## Ribosomal protein L19 (RPL19) in Equus caballus

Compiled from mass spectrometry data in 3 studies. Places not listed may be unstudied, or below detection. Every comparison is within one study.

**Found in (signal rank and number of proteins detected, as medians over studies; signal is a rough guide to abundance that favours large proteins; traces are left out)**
endometrium [#580 of 2000 (1 study)]
dental pulp [#410 of 880 (1 study)]
myofibroblasts [#930 of 3200 (1 study)]